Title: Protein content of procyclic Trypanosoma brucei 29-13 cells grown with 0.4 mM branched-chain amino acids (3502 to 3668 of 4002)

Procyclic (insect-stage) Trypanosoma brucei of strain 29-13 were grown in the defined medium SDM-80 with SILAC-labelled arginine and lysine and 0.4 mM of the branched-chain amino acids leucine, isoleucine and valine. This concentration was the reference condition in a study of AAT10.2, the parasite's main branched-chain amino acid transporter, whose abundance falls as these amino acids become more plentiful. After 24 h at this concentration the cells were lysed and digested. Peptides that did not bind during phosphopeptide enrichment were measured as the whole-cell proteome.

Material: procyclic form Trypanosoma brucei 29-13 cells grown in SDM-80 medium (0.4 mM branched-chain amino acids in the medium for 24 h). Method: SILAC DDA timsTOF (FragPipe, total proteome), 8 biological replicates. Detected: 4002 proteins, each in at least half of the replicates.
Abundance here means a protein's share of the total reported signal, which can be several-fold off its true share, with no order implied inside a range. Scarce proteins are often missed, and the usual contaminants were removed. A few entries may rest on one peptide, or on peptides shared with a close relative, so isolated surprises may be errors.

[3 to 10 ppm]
ATP-dependent DNA helicase PIF5 (PIF5); Tb11.v5.0155; Tb11.v5.0180; Tb11.v5.0183; Tb11.v5.0315; Tb11.v5.0477; Tb11.v5.0523; Tb11.v5.0574; Tb11.v5.0620; Tb11.v5.0637; Tb11.v5.0968; Cell cycle checkpoint protein RAD1 (TB927.1.1060); Ribosomal RNA-processing protein 8 (TB927.1.1120); SET domain-containing protein (TB927.1.2730); Uncharacterized protein (TB927.1.4340); Uncharacterized protein (TB927.1.4480); FAM91 N-terminal domain-containing protein (TB927.1.4740); Tb927.1.630; Tb927.10.10070; Tb927.10.11050; Tb927.10.12050; Tb927.10.12630; Tb927.10.12980; Tb927.10.13300; Tb927.10.13860; Tb927.10.14220; Tb927.10.14460; Tb927.10.14480; Tb927.10.15470.
Tb927.10.2200; Tb927.10.2630; Tb927.10.2860; Tb927.10.340; Tb927.10.6490; Tb927.10.7985; Tb927.10.8110; Tb927.10.8140; Tb927.11.1000; Tb927.11.1080; Tb927.11.11050; Tb927.11.11650; Tb927.11.11660; Tb927.11.11730; Tb927.11.11950; Tb927.11.12200; Tb927.11.12380; Tb927.11.13350; Tb927.11.13540; Tb927.11.1360; Tb927.11.1380; Tb927.11.14150; Tb927.11.14690; Tb927.11.15490; Tb927.11.15530; Tb927.11.16460; Tb927.11.16920; Tb927.11.17010; Tb927.11.2160.
Tb927.11.2600; Tb927.11.2910; Tb927.11.3060; Tb927.11.3680; Tb927.11.3700; Tb927.11.4350; Tb927.11.4470; Tb927.11.450; Tb927.11.6960; Tb927.11.7360; Tb927.11.8790; Tb927.11.9295; Tb927.11.9430; Tb927.11.9600; Tb927.2.2180; Tb927.2.2360; Tb927.2.5220; Tb927.2.5230; Tb927.3.1160; Tb927.3.1270; Tb927.3.1340; Tb927.3.1550; Tb927.3.1940; Tb927.3.2110; Tb927.3.2710; Tb927.3.2870; Tb927.3.3100; Tb927.3.3120; Tb927.3.3140.
Tb927.3.3240; Tb927.3.4810; Tb927.3.980; Tb927.4.1150; Tb927.4.1820; Tb927.4.1940; Tb927.4.1990; Tb927.4.2140; Tb927.4.2200; Tb927.4.4320; Tb927.4.4640; Tb927.4.4750; Tb927.4.5180; Tb927.4.5220; Tb927.5.1920; Tb927.5.1960; Tb927.5.2800; Tb927.5.3860; Tb927.5.4090; Tb927.5.4100; Tb927.5.4300; Tb927.6.1640; Tb927.6.2150; Tb927.6.2180; Tb927.6.3040; Tb927.6.4550; Tb927.7.1180; Tb927.7.1210; Tb927.7.1490.
Uncharacterized protein (Tb927.7.1630); Tb927.7.1830; Tb927.7.3460; Tb927.7.3540; Tb927.7.3950; Tb927.7.4040; Tb927.7.5250; Tb927.7.5850; Tb927.7.6250; Tb927.8.1470; Tb927.8.1930; Tb927.8.2020; Tb927.8.2690; Tb927.8.3010; Tb927.8.3590; Tb927.8.3610; Tb927.8.3640; Tb927.8.3840; Tb927.8.4860; Tb927.8.4890; Tb927.8.5320; Tb927.8.5610; Tb927.8.5840; Tb927.8.6280; Tb927.8.6420; Tb927.8.6540; Tb927.8.6630; Tb927.8.6810; Tb927.8.6870.
Tb927.8.810; Tb927.9.10840; Tb927.9.11100; Tb927.9.11510; Tb927.9.12830; Tb927.9.12980; Tb927.9.15040; Tb927.9.2070; Tb927.9.3120; Tb927.9.3460; Tb927.9.3580; Tb927.9.3800; Tb927.9.4230; Tb927.9.4350; Tb927.9.4370; Tb927.9.6100; Tb927.9.6150; Tb927.9.6530; Tb927.9.6760; Tb927.9.7710; Tb927.9.8540; Tb927.9.8810.